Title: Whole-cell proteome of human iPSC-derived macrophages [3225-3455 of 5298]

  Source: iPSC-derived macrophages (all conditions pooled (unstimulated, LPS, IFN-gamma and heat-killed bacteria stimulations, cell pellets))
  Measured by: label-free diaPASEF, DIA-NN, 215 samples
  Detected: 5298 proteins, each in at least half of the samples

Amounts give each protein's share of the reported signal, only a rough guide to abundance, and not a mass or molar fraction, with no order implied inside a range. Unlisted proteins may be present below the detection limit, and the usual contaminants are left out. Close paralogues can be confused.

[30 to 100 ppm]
  AAAS (Aladin) [Q9NRG9]
  AAGAB (Alpha- and gamma-adaptin-binding protein p34) [Q6PD74]
  AARSD1 (Alanyl-tRNA editing protein Aarsd1) [Q9BTE6]
  ABHD14B (Putative protein-lysine deacylase ABHD14B) [Q96IU4]
  ACOX3 (Peroxisomal acyl-coenzyme A oxidase 3) [O15254]
  ADAP1 (Arf-GAP with dual PH domain-containing protein 1) [O75689]
  ADD1 (Alpha-adducin) [P35611]
  AGPAT2 (1-acyl-sn-glycerol-3-phosphate acyltransferase beta) [O15120]
  AIDA (Axin interactor, dorsalization-associated protein) [Q96BJ3]
  AKAP11 (A-kinase anchor protein 11) [Q9UKA4]
  AKAP8 (A-kinase anchor protein 8) [O43823]
  ALDH3A2 (Aldehyde dehydrogenase family 3 member A2) [P51648]
  ALG11 (GDP-Man:Man(3)GlcNAc(2)-PP-Dol alpha-1,2-mannosyltransferase) [Q2TAA5]
  ALKBH3 (Alpha-ketoglutarate-dependent dioxygenase alkB homolog 3) [Q96Q83]
  ANO6 (Anoctamin-6) [Q4KMQ2]
  ARGLU1 (Arginine and glutamate-rich protein 1) [Q9NWB6]
  ARHGEF18 (Rho guanine nucleotide exchange factor 18) [Q6ZSZ5]
  ARID1A (AT-rich interactive domain-containing protein 1A) [O14497]
  ARID3B (AT-rich interactive domain-containing protein 3B) [Q8IVW6]
  ARR3 (Arrestin-C) [P36575]
  ASCC2 (Activating signal cointegrator 1 complex subunit 2) [Q9H1I8]
  ASCC3 (Activating signal cointegrator 1 complex subunit 3) [Q8N3C0]
  ATP13A3 (Polyamine-transporting ATPase 13A3) [Q9H7F0]
  ATP7A (Copper-transporting ATPase 1) [Q04656]
  BACH1 (Transcription regulator protein BACH1) [O14867]
  BAG1 (BAG family molecular chaperone regulator 1) [Q99933]
  BCAP29 (B-cell receptor-associated protein 29) [Q9UHQ4]
  BCAT2 (Branched-chain-amino-acid aminotransferase, mitochondrial) [O15382]
  BIN2 (Bridging integrator 2) [Q9UBW5]
  BLOC1S1 (Biogenesis of lysosome-related organelles complex 1 subunit 1) [P78537]
  BLOC1S5 (Biogenesis of lysosome-related organelles complex 1 subunit 5) [Q8TDH9]
  BOLA2 (BolA-like protein 2) [Q9H3K6]
  BPHL (Serine hydrolase BPHL) [Q86WA6]
  C2CD2L (Phospholipid transfer protein C2CD2L) [O14523]
  C9orf72 (Guanine nucleotide exchange factor C9orf72) [Q96LT7]
  CAPN7 (Calpain-7) [Q9Y6W3]
  CBR4 (3-oxoacyl-[acyl-carrier-protein] reductase) [Q8N4T8]
  CCDC88A (Girdin) [Q3V6T2]
  CCNY (Cyclin-Y) [Q8ND76]
  CD101 (Immunoglobulin superfamily member 2) [Q93033]
  CDC16 (Cell division cycle protein 16 homolog) [Q13042]
  CDC27 (Cell division cycle protein 27 homolog) [P30260]
  CDC40 (Pre-mRNA-processing factor 17) [O60508]
  CDK7 (Cyclin-dependent kinase 7) [P50613]
  CERT1 (Ceramide transfer protein) [Q9Y5P4]
  CHERP (Calcium homeostasis endoplasmic reticulum protein) [Q8IWX8]
  CLASP2 (CLIP-associating protein 2) [O75122]
  CMAS (N-acylneuraminate cytidylyltransferase) [Q8NFW8]
  COG1 (Conserved oligomeric Golgi complex subunit 1) [Q8WTW3]
  COG2 (Conserved oligomeric Golgi complex subunit 2) [Q14746]
  CPEB4 (Cytoplasmic polyadenylation element-binding protein 4) [Q17RY0]
  CPNE8 (Copine-8) [Q86YQ8]
  CREB1 (Cyclic AMP-responsive element-binding protein 1) [P16220]
  CSNK1D (Casein kinase I isoform delta) [P48730]
  CTDSP1 (Carboxy-terminal domain RNA polymerase II polypeptide A small phosphatase 1) [Q9GZU7]
  CUX1 (Homeobox protein cut-like 1) [P39880]
  CWF19L1 (CWF19-like protein 1) [Q69YN2]
  CYTH1 (Cytohesin-1) [Q15438]
  DBR1 (Lariat debranching enzyme) [Q9UK59]
  DEGS1 (Sphingolipid delta(4)-desaturase DES1) [O15121]
  DHX58 (ATP-dependent RNA helicase DHX58) [Q96C10]
  DNMT1 (DNA (cytosine-5)-methyltransferase 1) [P26358]
  DSP (Desmoplakin) [P15924]
  DYNLRB1 (Dynein light chain roadblock-type 1) [Q9NP97]
  EI24 (Etoposide-induced protein 2.4 homolog) [O14681]
  ELOB (Elongin-B) [Q15370]
  ETV6 (Transcription factor ETV6) [P41212]
  EXOSC10 (Exosome complex component 10) [Q01780]
  EXOSC6 (Exosome complex component MTR3) [Q5RKV6]
  EXOSC8 (Exosome complex component RRP43) [Q96B26]
  FAM136A (Protein FAM136A) [Q96C01]
  FAM98A (Protein FAM98A) [Q8NCA5]
  FIBP (Acidic fibroblast growth factor intracellular-binding protein) [O43427]
  FKBP9 (Peptidyl-prolyl cis-trans isomerase FKBP9) [O95302]
  FNTB (Protein farnesyltransferase subunit beta) [P49356]
  FOXK1 (Forkhead box protein K1) [P85037]
  FPGT (Fucose-1-phosphate guanylyltransferase) [O14772]
  GAB2 (GRB2-associated-binding protein 2) [Q9UQC2]
  GALNT2 (Polypeptide N-acetylgalactosaminyltransferase 2) [Q10471]
  GGT1 (Glutathione hydrolase 1 proenzyme) [P19440]
  GLCCI1 (Glucocorticoid-induced transcript 1 protein) [Q86VQ1]
  GNE (Bifunctional UDP-N-acetylglucosamine 2-epimerase/N-acetylmannosamine kinase) [Q9Y223]
  GOLGA2 (Golgin subfamily A member 2) [Q08379]
  GOLGA3 (Golgin subfamily A member 3) [Q08378]
  GOLGB1 (Golgin subfamily B member 1) [Q14789]
  GRAMD1A (Protein Aster-A) [Q96CP6]
  GRWD1 (Glutamate-rich WD repeat-containing protein 1) [Q9BQ67]
  GTF2F1 (General transcription factor IIF subunit 1) [P35269]
  HACL1 (2-hydroxyacyl-CoA lyase 1) [Q9UJ83]
  HDHD2 (Haloacid dehalogenase-like hydrolase domain-containing protein 2) [Q9H0R4]
  HIGD1A (HIG1 domain family member 1A, mitochondrial) [Q9Y241]
  HMGCS1 (Hydroxymethylglutaryl-CoA synthase, cytoplasmic) [Q01581]
  HPSE (Heparanase) [Q9Y251]
  HS3ST4 (Heparan sulfate glucosamine 3-O-sulfotransferase 4) [Q9Y661]
  HSDL1 (Inactive hydroxysteroid dehydrogenase-like protein 1) [Q3SXM5]
  IBA57 (Iron-sulfur cluster assembly factor IBA57, mitochondrial) [Q5T440]
  IDH3G (Isocitrate dehydrogenase [NAD] subunit gamma, mitochondrial) [P51553]
  IMPDH1 (Inosine-5'-monophosphate dehydrogenase 1) [P20839]
  INPP4B (Inositol polyphosphate 4-phosphatase type II) [O15327]
  IRF2BP2 (Interferon regulatory factor 2-binding protein 2) [Q7Z5L9]
  KCTD5 (BTB/POZ domain-containing protein KCTD5) [Q9NXV2]
  KDM3B (Lysine-specific demethylase 3B) [Q7LBC6]
  LIMD1 (LIM domain-containing protein 1) [Q9UGP4]
  LIMK2 (LIM domain kinase 2) [P53671]
  LMF2 (Lipase maturation factor 2) [Q9BU23]
  LRCH1 (Leucine-rich repeat and calponin homology domain-containing protein 1) [Q9Y2L9]
  LYZ (Lysozyme C) [P61626]
  MAD1L1 (Mitotic spindle assembly checkpoint protein MAD1) [Q9Y6D9]
  MAFF (Transcription factor MafF) [Q9ULX9]
  MALT1 (Mucosa-associated lymphoid tissue lymphoma translocation protein 1) [Q9UDY8]
  MAP3K2 (Mitogen-activated protein kinase kinase kinase 2) [Q9Y2U5]
  MAPRE2 (Microtubule-associated protein RP/EB family member 2) [Q15555]
  MARCHF5 (E3 ubiquitin-protein ligase MARCHF5) [Q9NX47]
  MCM6 (DNA replication licensing factor MCM6) [Q14566]
  MDC1 (Mediator of DNA damage checkpoint protein 1) [Q14676]
  MED25 (Mediator of RNA polymerase II transcription subunit 25) [Q71SY5]
  MERTK (Tyrosine-protein kinase Mer) [Q12866]
  METAP1 (Methionine aminopeptidase 1) [P53582]
  MFN2 (Mitofusin-2) [O95140]
  MGLL (Monoglyceride lipase) [Q99685]
  MILR1 (Allergin-1) [Q7Z6M3]
  MINDY3 (Ubiquitin carboxyl-terminal hydrolase MINDY-3) [Q9H8M7]
  MLYCD (Malonyl-CoA decarboxylase, mitochondrial) [O95822]
  MORC3 (MORC family CW-type zinc finger protein 3) [Q14149]
  MOSPD2 (Motile sperm domain-containing protein 2) [Q8NHP6]
  MRPL2 (Large ribosomal subunit protein uL2m) [Q5T653]
  MRPL20 (Large ribosomal subunit protein bL20m) [Q9BYC9]
  MRPL55 (Large ribosomal subunit protein mL55) [Q7Z7F7]
  MRPS12 (Small ribosomal subunit protein uS12m) [O15235]
  MRPS14 (Small ribosomal subunit protein uS14m) [O60783]
  MRPS26 (Small ribosomal subunit protein mS26) [Q9BYN8]
  MRTO4 (mRNA turnover protein 4 homolog) [Q9UKD2]
  MTMR10 (Myotubularin-related protein 10) [Q9NXD2]
  MYCBP (c-Myc-binding protein) [Q99417]
  NARS2 (Asparaginyl-tRNA synthetase) [Q96I59]
  NCOR2 (Nuclear receptor corepressor 2) [Q9Y618]
  NELFA (Negative elongation factor A) [Q9H3P2]
  NINJ1 (Ninjurin-1) [Q92982]
  NKIRAS2 (NF-kappa-B inhibitor-interacting Ras-like protein 2) [Q9NYR9]
  NMRK1 (Nicotinamide riboside kinase 1) [Q9NWW6]
  NOP14 (Nucleolar protein 14) [P78316]
  NOP9 (Nucleolar protein 9) [Q86U38]
  NPTN (Neuroplastin) [Q9Y639]
  NUDCD2 (NudC domain-containing protein 2) [Q8WVJ2]
  NUP160 (Nuclear pore complex protein Nup160) [Q12769]
  NUP35 (Nucleoporin NUP35) [Q8NFH5]
  NUP58 (Nucleoporin p58/p45) [Q9BVL2]
  ODR4 (Protein odr-4 homolog) [Q5SWX8]
  OSBP2 (Oxysterol-binding protein 2) [Q969R2]
  OSBPL1A (Oxysterol-binding protein-related protein 1) [Q9BXW6]
  PANK4 (4'-phosphopantetheine phosphatase) [Q9NVE7]
  PDCD11 (Protein RRP5 homolog) [Q14690]
  PDCD4 (Programmed cell death protein 4) [Q53EL6]
  PDIA5 (Protein disulfide-isomerase A5) [Q14554]
  PDPK1 (3-phosphoinositide-dependent protein kinase 1) [O15530]
  PFKFB2 (6-phosphofructo-2-kinase/fructose-2,6-bisphosphatase 2) [O60825]
  PI4KB (Phosphatidylinositol 4-kinase beta) [Q9UBF8]
  PIGS (GPI-anchor transamidase component PIGS) [Q96S52]
  PIK3R4 (Phosphoinositide 3-kinase regulatory subunit 4) [Q99570]
  PIP4P1 (Type 1 phosphatidylinositol 4,5-bisphosphate 4-phosphatase) [Q86T03]
  PLEKHA2 (Pleckstrin homology domain-containing family A member 2) [Q9HB19]
  PPFIBP2 (Liprin-beta-2) [Q8ND30]
  PSAT1 (Phosphoserine aminotransferase) [Q9Y617]
  PSEN1 (Presenilin-1) [P49768]
  PSIP1 (PC4 and SFRS1-interacting protein) [O75475]
  PTER (N-acetyltaurine hydrolase) [Q96BW5]
  PTK2 (Focal adhesion kinase 1) [Q05397]
  PTPN9 (Tyrosine-protein phosphatase non-receptor type 9) [P43378]
  QRICH1 (Transcriptional regulator QRICH1) [Q2TAL8]
  RAB34 (Ras-related protein Rab-34) [Q9BZG1]
  RABEPK (Rab9 effector protein with kelch motifs) [Q7Z6M1]
  RABGEF1 (Rab5 GDP/GTP exchange factor) [Q9UJ41]
  RAPGEF1 (Rap guanine nucleotide exchange factor 1) [Q13905]
  RB1 (Retinoblastoma-associated protein) [P06400]
  RBM15 (RNA-binding protein 15) [Q96T37]
  RBM26 (RNA-binding protein 26) [Q5T8P6]
  RFC2 (Replication factor C subunit 2) [P35250]
  RFC4 (Replication factor C subunit 4) [P35249]
  RIDA (2-iminobutanoate/2-iminopropanoate deaminase) [P52758]
  RNF149 (E3 ubiquitin-protein ligase RNF149) [Q8NC42]
  RPS6KA4 (Ribosomal protein S6 kinase alpha-4) [O75676]
  RRM2 (Ribonucleoside-diphosphate reductase subunit M2) [P31350]
  SAP30BP (SAP30-binding protein) [Q9UHR5]
  SEH1L (Nucleoporin SEH1) [Q96EE3]
  SEPTIN3 (Neuronal-specific septin-3) [Q9UH03]
  SIDT2 (SID1 transmembrane family member 2) [Q8NBJ9]
  SIPA1L1 (Signal-induced proliferation-associated 1-like protein 1) [O43166]
  SKIC2 (Superkiller complex protein 2) [Q15477]
  SLC12A7 (Solute carrier family 12 member 7) [Q9Y666]
  SLC35F6 (Solute carrier family 35 member F6) [Q8N357]
  SLC4A2 (Anion exchange protein 2) [P04920]
  SNX14 (Sorting nexin-14) [Q9Y5W7]
  SPATA20 (Spermatogenesis-associated protein 20) [Q8TB22]
  SPRYD4 (SPRY domain-containing protein 4) [Q8WW59]
  SRRM1 (Serine/arginine repetitive matrix protein 1) [Q8IYB3]
  SSH1 (Protein phosphatase Slingshot homolog 1) [Q8WYL5]
  STARD3NL (STARD3 N-terminal-like protein) [O95772]
  STK11IP (Serine/threonine-protein kinase 11-interacting protein) [Q8N1F8]
  STRN3 (Striatin-3) [Q13033]
  STX5 (Syntaxin-5) [Q13190]
  STXBP1 (Syntaxin-binding protein 1) [P61764]
  SUMF1 (Formylglycine-generating enzyme) [Q8NBK3]
  SUPT6H (Transcription elongation factor SPT6) [Q7KZ85]
  TAB2 (TGF-beta-activated kinase 1 and MAP3K7-binding protein 2) [Q9NYJ8]
  TATDN1 (Deoxyribonuclease TATDN1) [Q6P1N9]
  TBRG4 (FAST kinase domain-containing protein 4) [Q969Z0]
  TDRD7 (Tudor domain-containing protein 7) [Q8NHU6]
  TENT2 (Poly(A) RNA polymerase GLD2) [Q6PIY7]
  THOC2 (THO complex subunit 2) [Q8NI27]
  THOC6 (THO complex subunit 6) [Q86W42]
  TIMM10 (Mitochondrial import inner membrane translocase subunit Tim10) [P62072]
  TIMM29 (Mitochondrial import inner membrane translocase subunit Tim29) [Q9BSF4]
  TM9SF1 (Transmembrane 9 superfamily member 1) [O15321]
  TM9SF4 (Transmembrane 9 superfamily member 4) [Q92544]
  TMEM11 (Transmembrane protein 11, mitochondrial) [P17152]
  TMX2 (Thioredoxin-related transmembrane protein 2) [Q9Y320]
  UBE2L6 (Ubiquitin/ISG15-conjugating enzyme E2 L6) [O14933]
  UBFD1 (Ubiquitin domain-containing protein UBFD1) [O14562]
  UBQLN2 (Ubiquilin-2) [Q9UHD9]
  UBTF (Nucleolar transcription factor 1) [P17480]
  USP13 (Ubiquitin carboxyl-terminal hydrolase 13) [Q92995]
  USP19 (Ubiquitin carboxyl-terminal hydrolase 19) [O94966]
  VAV3 (Guanine nucleotide exchange factor VAV3) [Q9UKW4]
  VNN2 (Pantetheine hydrolase VNN2) [O95498]
  VSIR (V-type immunoglobulin domain-containing suppressor of T-cell activation) [Q9H7M9]
  XPO7 (Exportin-7) [Q9UIA9]
  YLPM1 (YLP motif-containing protein 1) [P49750]
  YTHDC2 (3'-5' RNA helicase YTHDC2) [Q9H6S0]
  ZC3H14 (Zinc finger CCCH domain-containing protein 14) [Q6PJT7]
  ZC3H4 (Zinc finger CCCH domain-containing protein 4) [Q9UPT8]
  ZNFX1 (NFX1-type zinc finger-containing protein 1) [Q9P2E3]